# TAF1A TATA box-binding protein-associated factor RNA polymerase I subunit A, Homo sapiens

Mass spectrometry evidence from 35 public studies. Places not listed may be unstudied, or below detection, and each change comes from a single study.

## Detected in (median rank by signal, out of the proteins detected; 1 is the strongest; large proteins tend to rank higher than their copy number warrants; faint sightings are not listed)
- KM12SM cells — no. 2500 of 6700 (1 study)
- SW620 cells — no. 3000 of 6800 (1 study)
- KM12C cells — no. 3600 of 6800 (1 study)
- SK-N-BE(2) cells (Homo sapiens with Human alphaherpesvirus 3) — no. 3500 of 5600 (1 study)
- K029A cells — no. 4000 of 6300 (1 study)
- fibroblasts — no. 4500 of 7600 (1 study)
- SK-N-BE(2) cells — no. 3900 of 5600 (1 study)
- iPSC-derived midbrain progenitor cells — no. 4400 of 6700 (1 study)
- SW480 cells — no. 4700 of 6900 (1 study)
- HEK293 cells — no. 5500 of 8900 (2 studies, 5100 to 5800)
- HEK293T cells — no. 5200 of 8000 (4 studies, 4200 to 7000)
- SU.86.86 cells — no. 5500 of 7900 (1 study)
- SH-SY5Y cells — no. 6000 of 9500 (2 studies, 5700 to 6200)
- D283 Med cells — no. 6300 of 9600 (1 study)
- A549 cells — no. 6000 of 8700 (2 studies, 5600 to 6400)
- HCT116 cells — no. 6200 of 9000 (1 study)
- iPSC-derived cardiomyocytes — no. 7100 of 11000 (1 study)
- SK-MEL-28 cells — no. 7300 of 11000 (1 study)

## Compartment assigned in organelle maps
- nucleus — NCI-H1568 cells, NCI-H1975 cells, NCI-H2009 cells, NCI-H727 cells, HEK293 cells
- high-density nucleosol, including ribosome — HCC827 cells, MCF7 cells, NCI-H322 cells, U251 cells

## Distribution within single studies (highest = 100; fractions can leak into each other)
- HCC1599 cells 100, MDA-MB-468 cells 92, HCC2157 cells 75, MDA-MB-453 cells 61, down to SUM185PE cells 43

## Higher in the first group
- iPSC 201B7 vs parental dermal fibroblasts, in human induced pluripotent stem cells 201B7 vs human dermal fibroblasts HDF1388 in culture: 4.7-fold (n=3)
- day 7 of differentiation vs day 0 iPSCs, in human Ff-I01 iPSCs differentiated into hepatocyte-like cells in 2D culture: 1.5-fold (n=3)

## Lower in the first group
- replicative senescent vs proliferative, in total lysate of human IMR90 lung fibroblasts: quantified only in Proliferative (n=4)
- DMAG-17 (3 days) vs untreated, in proliferative early-passage human IMR90 lung fibroblasts: 2.2-fold (n=3)
- day 8 vs day 0 of neuronal differentiation, in H9 human embryonic stem cells differentiating into induced neurons by NGN2 induction: 2.3-fold (n=2)
- day 10 vs day 0 of neuronal differentiation, in H9 human embryonic stem cells differentiating into induced neurons by NGN2 induction: 2.3-fold (n=2)
- day 12 vs day 0 of neuronal differentiation, in H9 human embryonic stem cells differentiating into induced neurons by NGN2 induction: 1.3-fold (n=2)
- day 7 of neuronal induction vs undifferentiated iPSCs, in human iPSC-derived cells carrying doxycycline-inducible NGN2, cultured feeder-free: 2.9-fold (n=3)
- day 14 of neuronal induction vs undifferentiated iPSCs, in human iPSC-derived cells carrying doxycycline-inducible NGN2, cultured feeder-free: 2.3-fold (n=3)
- iPSC-derived endothelial cells (day 21) vs undifferentiated iPSCs, in human iPSC-derived endothelial cells vs human induced pluripotent stem cells: quantified only in iPSC (n=3)
- day 17 of differentiation vs day 0, in human induced pluripotent stem cells differentiated into keratinocytes in culture: quantified only in Day 0 (n=5)
- day 10 of neuronal differentiation vs undifferentiated iPSCs, in human KOLF2.1J iPSCs differentiated into neurons in culture: 2-fold (n=5)
- day 13 of differentiation vs day 0 iPSCs, in human Ff-I01 iPSCs differentiated into hepatocyte-like cells in 2D culture: 2.4-fold (n=3)
- day 17 of differentiation vs day 0 iPSCs, in human Ff-I01 iPSCs differentiated into hepatocyte-like cells in 2D culture: 3.8-fold (n=2)
- day 21 of differentiation vs day 0 iPSCs, in human Ff-I01 iPSCs differentiated into hepatocyte-like cells in 2D culture: 6.5-fold (n=3)
- 5 uM brequinar (7 days) vs DMSO, in human PaTu-8902 pancreatic cancer cells: 1.3-fold (n=3)
- differentiation for 10 days vs undifferentiated, wild type, in human SH-SY5Y neuroblastoma cells: 1.9-fold (n=3)

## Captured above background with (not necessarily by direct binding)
- AMANZI G RNA pull-down vs sense control RNA pull-down, in RNA pull-downs from nuclear extract of human cultured cells: 2.4-fold (n=3)